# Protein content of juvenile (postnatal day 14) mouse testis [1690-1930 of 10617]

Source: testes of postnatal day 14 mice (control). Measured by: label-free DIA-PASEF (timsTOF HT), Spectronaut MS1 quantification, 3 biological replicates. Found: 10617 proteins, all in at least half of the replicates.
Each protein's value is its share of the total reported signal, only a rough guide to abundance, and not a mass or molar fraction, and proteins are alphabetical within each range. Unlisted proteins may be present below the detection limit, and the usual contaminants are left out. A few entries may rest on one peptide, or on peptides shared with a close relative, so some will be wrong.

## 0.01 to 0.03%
Abce1 [P61222]; Abhd4 [Q8VD66]; Acadsb [Q9DBL1]; Acbd3 [Q8BMP6]; Acsl1 [P41216]; Acss2 [A2AQN4]; Actl6a [Q9Z2N8]; Add1 [Q9QYC0]; Adprh [P54923]; Adprs [Q8CG72]; Afdn [Q9QZQ1]; Afp [P02772]; Ahcyl2 [F8WGT1]; Ak3 [Q9WTP7]; Aldh4a1 [Q8CHT0]; Aldoc [P05063]; Anxa1 [P10107]; Anxa11 [P97384].
Anxa3 [O35639]; Ap3d1 [O54774]; Armc10 [Q9D0L7]; Asah1 [Q9WV54]; Asap1 [H3BL41]; Asl [Q91YI0]; Asph [Q8BSY0]; Atp13a1 [Q9EPE9]; Atp1a1 [Q8VDN2]; Atp2a3 [Q64518]; Atxn2 [A0A286YDU2]; Bag1 [Q60739]; Bltp3b [A2RSJ4]; Blvra [Q9CY64]; Bola2 [Q8BGS2]; Capn6 [O35646]; Ccdc112 [D3Z1J2]; Cdc5l [Q6A068].
Cdk1 [P11440]; Cenpf [E9Q3P4]; Cercam [A3KGW5]; Cfap298 [Q8BL95]; Cgn [P59242]; Chmp5 [Q9D7S9]; Clns1a [Q923F1]; Cnn3 [Q9DAW9]; Col2a1 [P28481]; Cope [O89079]; Copz1 [P61924]; Cpn2 [Q9DBB9]; Cpne1 [Q8C166]; Cpsf1 [Q9EPU4]; Crk [Q64010]; Crkl [P47941]; Csnk2a2 [O54833]; Cstf3 [Q99LI7].
Cwc22 [Q8C5N3]; Cyct [P00015]; Czib [Q8BHG2]; Dazl [Q64368]; Dcbld1 [Q9D4J3]; Ddx52 [Q8K301]; Ddx6 [P54823]; Dennd1b [Q3U1T9]; Dera [Q91YP3]; Dis3 [Q9CSH3]; Dnajb1 [Q9QYJ3]; Dnmt1 [P13864]; Edc4 [G5E896]; Eef2k [O08796]; Eif2b2 [Q99LD9]; Eif2b3 [B1AUN2]; Eif3a [P23116]; Ensa [P60840].
Entpd5 [Q9WUZ9]; Epb41l1 [A2AUK8]; Eps8l2 [Q99K30]; Erc1 [F8VPM7]; Ero1b [Q8R2E9]; Esyt2 [Q3TZZ7]; Etfdh [Q921G7]; Fam171a1 [A2ATK9]; Fau [P62862]; Fen1 [Q91Z50]; Fmnl3 [Q6ZPF4]; Gcn1 [E9PVA8]; Gdpd1 [Q9CRY7]; Gnao1 [P18872]; Gnas [P63094]; Golga2 [Q921M4]; Golm2 [Q6P2L7]; Gsto1 [O09131].
Gucy1b1 [O54865]; Hdhd5 [Q91WM2]; Hectd1 [F8WIE5]; Hmbs [P22907]; Hmox2 [O70252]; Hypk [Q9CR41]; Idh3b [A0A668KL51]; Ift74 [Q8BKE9]; Ilk [O55222]; Ist1 [Q9CX00]; Kif13b [A0A286YCV9]; Kif20b [Q80WE4]; Klc2 [D3YXZ3]; Kng2 [Q6S9I0]; Kpna6 [Q4FJZ2]; Lactb [Q9EP89]; Lamc1 [P02468]; Lnpep [Q8C129].
Lsm3 [P62311]; Luc7l [Q9CYI4]; Lyar [Q08288]; Map1lc3b [Q9CQV6]; Map2k2 [Q63932]; Mark2 [Q05512]; Mdn1 [A2ANY6]; Micu1 [Q8VCX5]; Minpp1 [Q9Z2L6]; Mpi [Q924M7]; Mrto4 [Q9D0I8]; Mta1 [Q8K4B0]; Mtbp [Q8BJS8]; Ncor1 [Q5RIM6]; Ncstn [P57716]; Nde1 [Q9CZA6]; Ndufs5 [Q99LY9]; Nipsnap3b [Q9CQE1].
Nop2 [E9QN31]; Nop58 [Q6DFW4]; Npl [Q9DCJ9]; Nsf [P46460]; Nt5c2 [Q3V1L4]; Nt5dc3 [Q3UHB1]; Nucb2 [P81117]; Nucks1 [Q80XU3]; Nudt5 [Q9JKX6]; Opa1 [P58281]; Osbp [Q3B7Z2]; Ostf1 [Q62422]; Ovca2 [Q9D7E3]; Pald1 [A0A0R4J007]; Paox [Q8C0L6]; Pcnp [Q6P8I4]; Pdlim1 [O70400]; Pdlim3 [O70209].
Pds5a [Q6A026]; Pfas [Q5SUR0]; Pfdn4 [E9Q6U4]; Pgm2 [Q7TSV4]; Pgm2l1 [Q8CAA7]; Phf21a [Q6ZPK0]; Pip4k2c [Q91XU3]; Plin3 [Q9DBG5]; Polg [P54099]; Polr2h [Q923G2]; Por [P37040]; Ppcs [Q8VDG5]; Ppil1 [Q9D0W5]; Ppp1r8 [Q8R3G1]; Ppp5c [Q60676]; Prim1 [P20664]; Prmt9 [Q3U3W5]; Prpf8 [Q99PV0].
Psme3ip1 [Q91WE2]; Psme4 [Q5SSW2]; Psmf1 [Q8BHL8]; Ptpn11 [P35235]; Purb [O35295]; Pus7l [Q8CE46]; Q8VE95 (UPF0598 protein C8orf82 homolog); Rab31 [Q921E2]; Rabggta [Q9JHK4]; Rad54l2 [Q99NG0]; Rala [P63321]; Rap1b [Q99JI6]; Raver1 [Q9CW46]; Rbbp5 [Q8BX09]; Rbmx [Q9WV02]; Rfc4 [Q99J62]; Rnf17 [Q99MV7]; Rnf216 [P58283].
Rnps1 [Q99M28]; Rpl24 [Q8BP67]; Rps27a [P62983]; Rragb [Q6NTA4]; Rrp12 [Q6P5B0]; RtcA [Q9D7H3]; Rtn3 [Q9ES97]; S100a6 [P14069]; Safb2 [Q80YR5]; Sap18b [E9Q317]; Sart3 [Q9JLI8]; Sdf4 [Q61112]; Selenof [Q9ERR7]; Septin11 [Q8C1B7]; Septin8 [Q8CHH9]; Sf3b4 [Q8QZY9]; Shmt2 [Q9CZN7]; Slc25a18 [Q9DB41].
Smarce1 [O54941]; Smc1a [Q9CU62]; Smc5 [Q8CG46]; Snrnp70 [Q62376]; Snrpc [Q62241]; Snw1 [A0A0B4J1E2]; Snx2 [Q9CWK8]; Spr [Q91XH5]; Spryd4 [Q91WK1]; Sptbn1 [Q62261]; Sqstm1 [Q64337]; Srrt [Q99MR6]; Ssrp1 [Q08943]; Sycp1 [Q62209]; Tbc1d15 [Q9CXF4]; Tbc1d9b [Q5SVR0]; Tead1 [P30051]; Tex16 [A2RT18].
Tgm2 [P21981]; Tha1 [Q6XPS7]; Timm44 [O35857]; Timm50 [Q9D880]; Tlr5 [Q9JLF7]; Tmed2 [Q9R0Q3]; Tmed9 [Q99KF1]; Tmx4 [Q8C0L0]; Tpmt [O55060]; Trrap [E9QLK7]; Tsfm [Q9CZR8]; Tuba4a [P68368]; Twf1 [Q91YR1]; Txnrd1 [Q9JMH6]; U2af1 [Q9D883]; Uap1l1 [Q3TW96]; Ubl5 [Q9EPV8]; Uchl5 [Q9WUP7].
Uck1 [P52623]; Upf1 [Q9EPU0]; Vtn [P29788]; Washc4 [Q3UMB9]; Wdfy2 [Q8BUB4]; Wdr48 [Q8BH57]; Xrcc6 [A0A0R4J187].